Pseudomonas aeruginosa glcE (Glycolate oxidase subunit GlcE) [Q9HTK4]

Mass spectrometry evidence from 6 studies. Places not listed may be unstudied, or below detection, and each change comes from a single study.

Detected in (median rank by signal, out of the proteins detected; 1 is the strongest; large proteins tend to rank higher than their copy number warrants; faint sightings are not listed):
  cultured cells | no. 2000 of 3800 (5 studies, 920 to 2600)

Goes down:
  oxaborole-resistant mutant 5 vs wild type [Pseudomonas aeruginosa cultured in LB medium to early stationary phase]: 2.6x (n=4)
  oxaborole-resistant mutant 7 vs wild type [Pseudomonas aeruginosa cultured in LB medium to early stationary phase]: 3.2x (n=4)
  oxaborole-resistant mutant 10 vs wild type [Pseudomonas aeruginosa cultured in LB medium to early stationary phase]: 3.4x (n=4)
  oxaborole-resistant mutant 11 vs wild type [Pseudomonas aeruginosa cultured in LB medium to early stationary phase]: 5.6x (n=4)
  nutrient-replete growth vs 48 h nitrogen starvation [Pseudomonas aeruginosa UCBPP-PA14 cells in MOPS minimal medium]: 6.5x (n=4)